# Proteome of stem cells microdissected from human colon organoids grown in vitro [1-233 of 7462]

Human colon organoids are three-dimensional epithelial cultures grown from adult intestinal stem cells. Here, cells in the organoids that were classified as stem cells by AI-guided image analysis were isolated by laser microdissection, and their proteins were measured by mass spectrometry.

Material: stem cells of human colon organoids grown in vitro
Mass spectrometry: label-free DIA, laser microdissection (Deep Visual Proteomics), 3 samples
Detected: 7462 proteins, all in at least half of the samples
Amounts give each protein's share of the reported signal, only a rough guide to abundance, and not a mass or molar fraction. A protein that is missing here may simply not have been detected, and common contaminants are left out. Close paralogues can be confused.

| rank | gene | protein name | abundance (%) |
| --- | --- | --- | --- |
| 1 | H2BC18/H2BC9 | Histone H2B type 2-F | 3.7 |
| 2 | KRT8 | Keratin, type II cytoskeletal 8 | 2.4 |
| 3 | KRT19 | Keratin, type I cytoskeletal 19 | 2.3 |
| 4 | H2AC11/H2AC7/H2AC12/… | Histone H2A type 1 | 2.2 |
| 5 | ACTG1 | Actin, cytoplasmic 2 | 1.6 |
| 6 | KRT18 | Keratin, type I cytoskeletal 18 | 1.3 |
| 7 | H4C1 | Histone H4 | 0.98 |
| 8 | PKM | Pyruvate kinase PKM | 0.94 |
| 9 | EEF1A1 | Elongation factor 1-alpha 1 | 0.87 |
| 10 | H3-3A | Histone H3.3 | 0.85 |
| 11 | TUBA4A | Tubulin alpha-4A chain | 0.77 |
| 12 | H3-7 | Histone H3-7 | 0.73 |
| 13 | GAPDH | Glyceraldehyde-3-phosphate dehydrogenase | 0.59 |
| 14 | UBC | Polyubiquitin-C | 0.57 |
| 15 | HSPA8 | Heat shock cognate 71 kDa protein | 0.56 |
| 16 | H1-4 | Histone H1.4 | 0.53 |
| 17 | TUBB4B | Tubulin beta-4B chain | 0.52 |
| 18 | LGALS4 | Galectin-4 | 0.49 |
| 19 | FABP1 | Fatty acid-binding protein, liver | 0.44 |
| 20 | TRAP1 | Heat shock protein 75 kDa, mitochondrial | 0.44 |
| 21 | ENO1 | Alpha-enolase | 0.43 |
| 22 | PPIA | Peptidyl-prolyl cis-trans isomerase A | 0.42 |
| 23 | LDHA | L-lactate dehydrogenase A chain | 0.42 |
| 24 | TUBB | Tubulin beta chain | 0.41 |
| 25 | AGR2 | Anterior gradient protein 2 homolog | 0.4 |
| 26 | YWHAE | 14-3-3 protein epsilon | 0.4 |
| 27 | HSP90AB1 | Heat shock protein HSP 90-beta | 0.39 |
| 28 | ALDOA | Fructose-bisphosphate aldolase A | 0.38 |
| 29 | S100A6 | Protein S100-A6 | 0.37 |
| 30 | TUBA1A | Tubulin alpha-1A chain | 0.36 |
| 31 | HSP90AA1 | Heat shock protein HSP 90-alpha | 0.32 |
| 32 | HNRNPA2B1 | Heterogeneous nuclear ribonucleoproteins A2/B1 | 0.32 |
| 33 | H1-5 | Histone H1.5 | 0.31 |
| 34 | CALM2 | Calmodulin-2 | 0.3 |
| 35 | HNRNPA1 | Heterogeneous nuclear ribonucleoprotein A1 | 0.29 |
| 36 | LGALS3 | Galectin-3 | 0.29 |
| 37 | ATP5F1B | ATP synthase F(1) complex subunit beta, mitochondrial | 0.28 |
| 38 | HSPD1 | 60 kDa heat shock protein, mitochondrial | 0.27 |
| 39 | TXN | Thioredoxin | 0.27 |
| 40 | NPM1 | Nucleophosmin | 0.26 |
| 41 | FCGBP | IgGFc-binding protein | 0.26 |
| 42 | PRDX1 | Peroxiredoxin-1 | 0.26 |
| 43 | MYH9 | Myosin-9 | 0.24 |
| 44 | HSPA5 | Endoplasmic reticulum chaperone BiP | 0.23 |
| 45 | NCL | Nucleolin | 0.23 |
| 46 | ATP5F1A | ATP synthase F(1) complex subunit alpha, mitochondrial | 0.22 |
| 47 | EEF2 | Elongation factor 2 | 0.22 |
| 48 | RPL27A | Large ribosomal subunit protein uL15 | 0.21 |
| 49 | ACTN4 | Alpha-actinin-4 | 0.2 |
| 50 | ANXA2 | Annexin A2 | 0.2 |
| 51 | PFN1 | Profilin-1 | 0.2 |
| 52 | LDHB | L-lactate dehydrogenase B chain | 0.2 |
| 53 | RPS8 | Small ribosomal subunit protein eS8 | 0.2 |
| 54 | PRDX5 | Peroxiredoxin-5, mitochondrial | 0.2 |
| 55 | HSPE1 | 10 kDa heat shock protein, mitochondrial | 0.19 |
| 56 | FASN | Fatty acid synthase | 0.19 |
| 57 | PRDX2 | Peroxiredoxin-2 | 0.19 |
| 58 | SRSF3 | Serine/arginine-rich splicing factor 3 | 0.18 |
| 59 | IDH1 | Isocitrate dehydrogenase [NADP] cytoplasmic | 0.18 |
| 60 | MYL6 | Myosin light polypeptide 6 | 0.18 |
| 61 | HNRNPK | Heterogeneous nuclear ribonucleoprotein K | 0.18 |
| 62 | RPL8 | Large ribosomal subunit protein uL2 | 0.18 |
| 63 | EEF1G | Elongation factor 1-gamma | 0.17 |
| 64 | NME1 | Nucleoside diphosphate kinase A | 0.17 |
| 65 | TKT | Transketolase | 0.17 |
| 66 | GPI | Glucose-6-phosphate isomerase | 0.17 |
| 67 | CFL1 | Cofilin-1 | 0.17 |
| 68 | LMNA | Prelamin-A/C | 0.16 |
| 69 | RAN | GTP-binding nuclear protein Ran | 0.16 |
| 70 | HNRNPC | Heterogeneous nuclear ribonucleoproteins C1/C2 | 0.16 |
| 71 | S100A4 | Protein S100-A4 | 0.16 |
| 72 | RPS4X | Small ribosomal subunit protein eS4, X isoform | 0.16 |
| 73 | RPL7 | Large ribosomal subunit protein uL30 | 0.16 |
| 74 | PGK1 | Phosphoglycerate kinase 1 | 0.15 |
| 75 | RPSA | Small ribosomal subunit protein uS2 | 0.15 |
| 76 | YWHAG | 14-3-3 protein gamma | 0.15 |
| 77 | S100A10 | Protein S100-A10 | 0.15 |
| 78 | HNRNPU | Heterogeneous nuclear ribonucleoprotein U | 0.15 |
| 79 | KHDRBS1 | KH domain-containing, RNA-binding, signal transduction-associated protein 1 | 0.15 |
| 80 | VIL1 | Villin-1 | 0.14 |
| 81 | KRT20 | Keratin, type I cytoskeletal 20 | 0.14 |
| 82 | HSPA9 | Stress-70 protein, mitochondrial | 0.14 |
| 83 | RPL23A | Large ribosomal subunit protein uL23 | 0.14 |
| 84 | RPS3 | Small ribosomal subunit protein uS3 | 0.14 |
| 85 | SFPQ | Splicing factor, proline- and glutamine-rich | 0.13 |
| 86 | RPL18 | Large ribosomal subunit protein eL18 | 0.13 |
| 87 | CLCA1 | Calcium-activated chloride channel regulator 1 | 0.13 |
| 88 | FUS | RNA-binding protein FUS | 0.13 |
| 89 | HSP90B1 | Endoplasmin | 0.13 |
| 90 | YWHAZ | 14-3-3 protein zeta/delta | 0.13 |
| 91 | HNRNPD | Heterogeneous nuclear ribonucleoprotein D0 | 0.13 |
| 92 | RPS26 | Small ribosomal subunit protein eS26 | 0.13 |
| 93 | RPL15 | Large ribosomal subunit protein eL15 | 0.13 |
| 94 | ATP1A1 | Sodium/potassium-transporting ATPase subunit alpha-1 | 0.13 |
| 95 | ALDH2 | Aldehyde dehydrogenase, mitochondrial | 0.13 |
| 96 | PSMA1 | Proteasome subunit alpha type-1 | 0.12 |
| 97 | RPS9 | Small ribosomal subunit protein uS4 | 0.12 |
| 98 | TPM3 | Tropomyosin alpha-3 chain | 0.12 |
| 99 | RACK1 | Small ribosomal subunit protein RACK1 | 0.12 |
| 100 | PHB1 | Prohibitin 1 | 0.12 |
| 101 | RPL13 | Large ribosomal subunit protein eL13 | 0.12 |
| 102 | AHCY | Adenosylhomocysteinase | 0.12 |
| 103 | TPI1 | Triosephosphate isomerase | 0.12 |
| 104 | OLFM4 | Olfactomedin-4 | 0.12 |
| 105 | SRSF2 | Serine/arginine-rich splicing factor 2 | 0.12 |
| 106 | RPS2 | Small ribosomal subunit protein uS5 | 0.12 |
| 107 | RPS3A | Small ribosomal subunit protein eS1 | 0.12 |
| 108 | SLC25A5 | ADP/ATP translocase 2 | 0.12 |
| 109 | GSN | Gelsolin | 0.12 |
| 110 | RPL7A | Large ribosomal subunit protein eL8 | 0.12 |
| 111 | RPL10A | Large ribosomal subunit protein uL1 | 0.11 |
| 112 | EIF4A1 | Eukaryotic initiation factor 4A-I | 0.11 |
| 113 | MDH2 | Malate dehydrogenase, mitochondrial | 0.11 |
| 114 | SLC12A2 | Solute carrier family 12 member 2 | 0.11 |
| 115 | EEF1B2 | Elongation factor 1-beta | 0.11 |
| 116 | RPS25 | Small ribosomal subunit protein eS25 | 0.11 |
| 117 | RPL4 | Large ribosomal subunit protein uL4 | 0.11 |
| 118 | PDIA3 | Protein disulfide-isomerase A3 | 0.11 |
| 119 | SRSF6 | Serine/arginine-rich splicing factor 6 | 0.11 |
| 120 | RPLP2 | Large ribosomal subunit protein P2 | 0.11 |
| 121 | HMGCS2 | Hydroxymethylglutaryl-CoA synthase, mitochondrial | 0.11 |
| 122 | DDX17 | Probable ATP-dependent RNA helicase DDX17 | 0.11 |
| 123 | CKB | Creatine kinase B-type | 0.11 |
| 124 | EEF1D | Elongation factor 1-delta | 0.11 |
| 125 | TSPAN8 | Tetraspanin-8 | 0.1 |
| 126 | TAGLN2 | Transgelin-2 | 0.1 |
| 127 | RPL29 | Large ribosomal subunit protein eL29 | 0.1 |
| 128 | HNRNPA3 | Heterogeneous nuclear ribonucleoprotein A3 | 0.1 |
| 129 | S100A11 | Protein S100-A11 | 0.1 |
| 130 | AHNAK | Neuroblast differentiation-associated protein AHNAK | 0.1 |
| 131 | HMGB1 | High mobility group protein B1 | 0.1 |
| 132 | TPM4 | Tropomyosin alpha-4 chain | 0.1 |
| 133 | PIGR | Polymeric immunoglobulin receptor | 0.1 |
| 134 | TUFM | Elongation factor Tu, mitochondrial | 0.099 |
| 135 | NONO | Non-POU domain-containing octamer-binding protein | 0.099 |
| 136 | GMDS | GDP-mannose 4,6 dehydratase | 0.099 |
| 137 | RPL19 | Large ribosomal subunit protein eL19 | 0.099 |
| 138 | SHMT2 | Serine hydroxymethyltransferase, mitochondrial | 0.098 |
| 139 | MT-CO2 | Cytochrome c oxidase subunit 2 | 0.098 |
| 140 | RPL12 | Large ribosomal subunit protein uL11 | 0.097 |
| 141 | EIF5A | Eukaryotic translation initiation factor 5A-1 | 0.095 |
| 142 | RPS13 | Small ribosomal subunit protein uS15 | 0.095 |
| 143 | XRCC5 | X-ray repair cross-complementing protein 5 | 0.095 |
| 144 | RPS14 | Small ribosomal subunit protein uS11 | 0.095 |
| 145 | RPL17 | Large ribosomal subunit protein uL22 | 0.095 |
| 146 | LMNB1 | Lamin-B1 | 0.094 |
| 147 | CS | Citrate synthase, mitochondrial | 0.094 |
| 148 | MYL12A | Myosin regulatory light chain 12A | 0.092 |
| 149 | PRDX3 | Thioredoxin-dependent peroxide reductase, mitochondrial | 0.091 |
| 150 | RPL27 | Large ribosomal subunit protein eL27 | 0.091 |
| 151 | SRSF7 | Serine/arginine-rich splicing factor 7 | 0.09 |
| 152 | HSPA1A/HSPA1B | Heat shock 70 kDa protein 1A | 0.09 |
| 153 | ACAA2 | 3-ketoacyl-CoA thiolase, mitochondrial | 0.089 |
| 154 | H2BC26 | Histone H2B type 3-B | 0.089 |
| 155 | SET | Protein SET | 0.088 |
| 156 | DDX39B | Spliceosome RNA helicase DDX39B | 0.088 |
| 157 | CKMT1A | Creatine kinase U-type, mitochondrial | 0.087 |
| 158 | RBMX | RNA-binding motif protein, X chromosome | 0.087 |
| 159 | RPL6 | Large ribosomal subunit protein eL6 | 0.087 |
| 160 | UQCRC1 | Cytochrome b-c1 complex subunit 1, mitochondrial | 0.086 |
| 161 | SUB1 | Activated RNA polymerase II transcriptional coactivator p15 | 0.086 |
| 162 | ACAT2 | Acetyl-CoA acetyltransferase, cytosolic | 0.085 |
| 163 | CCT3 | T-complex protein 1 subunit gamma | 0.085 |
| 164 | IDH2 | Isocitrate dehydrogenase [NADP], mitochondrial | 0.085 |
| 165 | TRIM28 | Transcription intermediary factor 1-beta | 0.084 |
| 166 | FABP5 | Fatty acid-binding protein 5 | 0.084 |
| 167 | FLNB | Filamin-B | 0.084 |
| 168 | DPYSL2 | Dihydropyrimidinase-related protein 2 | 0.083 |
| 169 | H2AZ1/H2AZ2 | Histone H2A.Z | 0.083 |
| 170 | DSP | Desmoplakin | 0.082 |
| 171 | WDR1 | WD repeat-containing protein 1 | 0.081 |
| 172 | CLTC | Clathrin heavy chain 1 | 0.081 |
| 173 | VCP | Transitional endoplasmic reticulum ATPase | 0.08 |
| 174 | RPL35A | Large ribosomal subunit protein eL33 | 0.08 |
| 175 | RPS10 | Small ribosomal subunit protein eS10 | 0.08 |
| 176 | COX5B | Cytochrome c oxidase subunit 5B, mitochondrial | 0.08 |
| 177 | ACADVL | Very long-chain specific acyl-CoA dehydrogenase, mitochondrial | 0.079 |
| 178 | GSTP1 | Glutathione S-transferase P | 0.079 |
| 179 | HNRNPM | Heterogeneous nuclear ribonucleoprotein M | 0.078 |
| 180 | RPS15A | Small ribosomal subunit protein uS8 | 0.078 |
| 181 | RPS18 | Small ribosomal subunit protein uS13 | 0.078 |
| 182 | ACLY | ATP-citrate synthase | 0.077 |
| 183 | TRA2B | Transformer-2 protein homolog beta | 0.077 |
| 184 | HNRNPR | Heterogeneous nuclear ribonucleoprotein R | 0.077 |
| 185 | PABPC1 | Polyadenylate-binding protein 1 | 0.077 |
| 186 | RPS16 | Small ribosomal subunit protein uS9 | 0.076 |
| 187 | COX4I1 | Cytochrome c oxidase subunit 4 isoform 1, mitochondrial | 0.076 |
| 188 | COX5A | Cytochrome c oxidase subunit 5A, mitochondrial | 0.076 |
| 189 | COX6C | Cytochrome c oxidase subunit 6C | 0.076 |
| 190 | ARF1 | ADP-ribosylation factor 1 | 0.076 |
| 191 | GANAB | Neutral alpha-glucosidase AB | 0.075 |
| 192 | ALDH1B1 | Aldehyde dehydrogenase X, mitochondrial | 0.074 |
| 193 | PLEC | Plectin | 0.073 |
| 194 | RAB1A | Ras-related protein Rab-1A | 0.073 |
| 195 | PTMA | Prothymosin alpha | 0.073 |
| 196 | SRP9 | Signal recognition particle 9 kDa protein | 0.073 |
| 197 | RPLP0 | Large ribosomal subunit protein uL10 | 0.073 |
| 198 | PHB2 | Prohibitin-2 | 0.072 |
| 199 | ITGA6 | Integrin alpha-6 | 0.072 |
| 200 | PGD | 6-phosphogluconate dehydrogenase, decarboxylating | 0.072 |
| 201 | CLIC1 | Chloride intracellular channel protein 1 | 0.071 |
| 202 | STMN1 | Stathmin | 0.071 |
| 203 | CCT6A | T-complex protein 1 subunit zeta | 0.071 |
| 204 | ETFB | Electron transfer flavoprotein subunit beta | 0.07 |
| 205 | UGDH | UDP-glucose 6-dehydrogenase | 0.07 |
| 206 | CCT2 | T-complex protein 1 subunit beta | 0.07 |
| 207 | P4HB | Protein disulfide-isomerase | 0.07 |
| 208 | COPA | Coatomer subunit alpha | 0.07 |
| 209 | RPS20 | Small ribosomal subunit protein uS10 | 0.069 |
| 210 | EZR | Ezrin | 0.069 |
| 211 | LRPPRC | Leucine-rich PPR motif-containing protein, mitochondrial | 0.069 |
| 212 | PTBP1 | Polypyrimidine tract-binding protein 1 | 0.069 |
| 213 | PEBP1 | Phosphatidylethanolamine-binding protein 1 | 0.068 |
| 214 | CTNNB1 | Catenin beta-1 | 0.068 |
| 215 | UQCRFS1 | Cytochrome b-c1 complex subunit Rieske, mitochondrial | 0.068 |
| 216 | MYH14 | Myosin-14 | 0.068 |
| 217 | PPA1 | Inorganic pyrophosphatase | 0.068 |
| 218 | PCBP1 | Poly(rC)-binding protein 1 | 0.067 |
| 219 | EWSR1 | RNA-binding protein EWS | 0.067 |
| 220 | ALDOC | Fructose-bisphosphate aldolase C | 0.067 |
| 221 | ATP5F1D | ATP synthase F(1) complex subunit delta, mitochondrial | 0.067 |
| 222 | CCT8 | T-complex protein 1 subunit theta | 0.067 |
| 223 | DLST | Dihydrolipoyllysine-residue succinyltransferase component of 2-oxoglutarate dehydrogenase complex, mitochondrial | 0.066 |
| 224 | HADH | Hydroxyacyl-coenzyme A dehydrogenase, mitochondrial | 0.066 |
| 225 | PAICS | Bifunctional phosphoribosylaminoimidazole carboxylase/phosphoribosylaminoimidazole succinocarboxamide synthetase | 0.066 |
| 226 | SLC25A3 | Solute carrier family 25 member 3 | 0.066 |
| 227 | RPS11 | Small ribosomal subunit protein uS17 | 0.065 |
| 228 | FDPS | Farnesyl pyrophosphate synthase | 0.065 |
| 229 | PPIB | Peptidyl-prolyl cis-trans isomerase B | 0.064 |
| 230 | STIP1 | Stress-induced-phosphoprotein 1 | 0.064 |
| 231 | GOT2 | Aspartate aminotransferase, mitochondrial | 0.064 |
| 232 | LASP1 | LIM and SH3 domain protein 1 | 0.063 |
| 233 | RPL26 | Large ribosomal subunit protein uL24 | 0.063 |

Histones, glycolytic enzymes (PKM, GAPDH, ENO1, LDHA) and nucleolar proteins such as nucleophosmin and nucleolin rank high, consistent with actively growing cells. The simple-epithelium keratins KRT8, KRT18 and KRT19 are also among the most abundant proteins.